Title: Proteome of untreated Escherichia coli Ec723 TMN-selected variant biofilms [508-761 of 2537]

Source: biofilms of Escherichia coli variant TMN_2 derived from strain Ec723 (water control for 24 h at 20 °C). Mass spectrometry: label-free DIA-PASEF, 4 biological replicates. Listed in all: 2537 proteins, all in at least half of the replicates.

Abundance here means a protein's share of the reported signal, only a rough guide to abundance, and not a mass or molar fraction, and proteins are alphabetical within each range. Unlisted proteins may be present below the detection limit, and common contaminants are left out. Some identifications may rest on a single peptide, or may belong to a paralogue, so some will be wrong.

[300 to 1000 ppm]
accA; actP; agaR; argD; aroE; aroF; bfr; btuR; cdd; cpxR; csgC; cysH; cysI; cysP; dadX; ddlB; dmsA; erpA; fabZ; fadE; ffh; fis; fnr; folD; fre.
ftnA; gcd; gcvP; glpD; gltL; glyQ; gmk; ilvC; ispG; katG; kdgR; ldhA; loiP; lpoA; maeB; malP; mdoG; melA; mlaD; moaB; mtlD; nadE; nagD; nemA; nuoB.
nuoF; obgE; pdxB; pflA; pmbA; polA; psd; purR; pyrH; queF; rcnB; rcsF; rdgC; ribC; rimP; rob; rodZ; roxA; rpsQ; rsfS; secY; slp; slyB; sodC; tas.
tdcF; thrC; tldD; tolC; tolR; topA; trxB; tyrS; ubiE; ugpB; xthA; yajG; ybeZ; ybiT; ycaR; yceD; yciE; ydeI; yehZ; yeiP; yfcF; yfcH; yfgM; ygfB; yggN.
ygiC; yjbD; yjgR; ymdB; yqfB.

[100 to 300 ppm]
acnA; add; aldA; amyA; argS; aroC; artI; asnA; astB; bioD2; cheW; cmk; coaD; corA; cpdB; csgA; cycA; cysJ; dapB; dcp; dcyD; dhaK; dnaN.
dosC; dppD; dsbC; dut; fabD; fadB; fadD; fic; fkpB; fliN; fmt; folP; fumB; ghrB; glgA; glgC; glk; glmM; glnK; glnS; glpQ; gltK; gor.
gpsA; grxD; gstA; hemB; hemC; hemY; hslO; ispF; ispH; lpoB; lptD; lptE; maeA; mak; miaB; mnmE; mppA; mrcB; mrp; mscL; msrC; msyB; nagB.
ndh; nfrA; nlpD; nrdR; nupC; oppD; oppF; panD; pepE; pepT; pheA; plsB; pntA; pntB; potD; poxB; ppiA; ppiC; proC; prpD; psiF; pyrF; queD.
rhlE; rlmG; rlpA; rluD; rnb; rnr; rplP; rsd; rsmA; rsuA; sdaA; secA; secB; secG; selA; slyA; smpB; sohB; speB; sspB; tolQ; trmJ; tsaC.
udk; ushA; wecG; yaiA; ybeL; ybgA; ybiB; ycgM; ydbK; ydcJ; ydcT; yebC; yebV; yeeN; yeeZ; yegP; yfbR; yfbU; yfcG; ygfZ; yghA; ygiF; ygiM.
ygiN; yheO; yhhX; yidC; yieP; yiiM; yjaG; yjdJ; yobA; yqjG; ytfJ.